Rattus norvegicus Rtraf (RNA transcription, translation and transport factor protein)

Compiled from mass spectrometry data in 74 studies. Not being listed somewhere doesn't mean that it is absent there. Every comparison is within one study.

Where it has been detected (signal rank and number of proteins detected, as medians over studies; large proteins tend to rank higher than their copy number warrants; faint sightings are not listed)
- RCS cells  no. 470 of 3400 (1 study)
- heart primordium  no. 710 of 7200 (1 study)
- primitive heart tube  no. 830 of 7100 (1 study)
- cardiac fibroblasts  no. 550 of 2800 (1 study)
- primary hepatocytes  no. 500 of 2200 (1 study)
- INS-1E cells  no. 860 of 6300 (2 studies, 680 to 1000)
- astrocytes  no. 580 of 2200 (2 studies, 510 to 650)
- bone marrow mesenchymal stromal cells  no. 1100 of 7300 (1 study)
- ependymal cells  no. 450 of 1100 (1 study)
- cortical neurons  no. 920 of 4700 (1 study)
- ovary  no. 670 of 2400 (1 study)
- cardiomyocytes  no. 900 of 4000 (3 studies, 850 to 3300)
- thymus  no. 880 of 3800 (1 study)
- cerebellum molecular layer  no. 1000 of 5100 (1 study)
- oligodendrocyte precursor cells  no. 840 of 3400 (1 study)
- prostate  no. 920 of 3900 (1 study)
- neurointermediate lobe of pituitary  no. 1300 of 7000 (1 study)
- testis  no. 1000 of 4400 (2 studies, 840 to 1200)
- frontal cortex  no. 1200 of 5800 (2 studies, 1100 to 1200)
- NR8383 cells  no. 1200 of 6000 (1 study)
- medial prefrontal cortex  no. 1100 of 4500 (1 study)
- cochlea  no. 770 of 2000 (1 study)
- C6 cells  no. 480 of 770 (1 study)
- PC12 cells  no. 1100 of 3700 (2 studies, 1000 to 1100)
- brain  no. 1000 of 3300 (5 studies, 310 to 1100)
- cerebellar white matter  no. 1300 of 4900 (1 study)
- heart left ventricle  no. 1100 of 3300 (4 studies, 730 to 1500)
- cultured neuronal cells  no. 1500 of 6300 (1 study)
- lung  no. 1700 of 7600 (2 studies, 1500 to 1800)
- kidney  no. 1600 of 6200 (4 studies, 1100 to 2000)
- heart  no. 1400 of 4500 (6 studies, 1100 to 2700)
- colon  no. 970 of 1800 (1 study)
- visual cortex  no. 1000 of 1900 (1 study)
- liver  no. 1400 of 3600 (8 studies, middle half 1200 to 1600)
- hippocampus  no. 1600 of 4600 (8 studies, middle half 1300 to 1700)
- neocortex  no. 1400 of 3300 (1 study)
- atrial cardiomyocytes  no. 1600 of 4400 (1 study)
- cardiomyocyte-neuron co-culture  no. 1200 of 2500 (1 study)
- cerebral cortex  no. 1600 of 3900 (1 study)
- spinal dorsal horn  no. 1100 of 1700 (1 study)
- kidney tubules  no. 2100 of 5900 (1 study)
- spinal cord  no. 2400 of 6700 (2 studies, 2300 to 2400)
- glomerulus  no. 2300 of 6200 (1 study)
- skeletal muscle  no. 1900 of 3400 (1 study)
- INS-1 cells  no. 2300 of 5000 (1 study)
- nucleus accumbens  no. 2900 of 5900 (2 studies, 2300 to 3500)
- submandibular gland  no. 2700 of 4700 (1 study)
- trigeminal ganglion  no. 2800 of 4800 (1 study)

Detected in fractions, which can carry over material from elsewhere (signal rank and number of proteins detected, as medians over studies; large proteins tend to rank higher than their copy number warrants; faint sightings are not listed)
- INS-1E cells, membranes  no. 620 of 9300 (1 study)
- forebrain, nucleus  no. 190 of 850 (1 study)
- INS-1E cells, nucleus  no. 1000 of 9300 (1 study)
- brain, synaptic vesicles  no. 720 of 3200 (1 study)
- INS-1E cells, cytoplasm  no. 1200 of 6800 (1 study)
- liver, microsomes  no. 1200 of 5400 (1 study)
- frontal cortex, synaptosomes  no. 1800 of 6700 (1 study)

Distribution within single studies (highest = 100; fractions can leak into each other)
- testis 100, kidney 65, lung 52, skeletal muscle 45

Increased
- thapsigargin 200 nM (16 h) vs untreated [rat INS-1E insulinoma cells]: 2.3× (n=2)
- thapsigargin 200 nM (24 h) vs untreated [rat INS-1E insulinoma cells]: 2.1× (n=2)

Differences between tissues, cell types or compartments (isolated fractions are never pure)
- cardiac fibroblasts vs cardiomyocytes [Rattus norvegicus]: 1.8× higher (n=3)
- testis vs kidney [Rattus norvegicus]: 1.5× higher (n=4)
- testis vs liver [Rattus norvegicus]: 1.8× higher (n=3)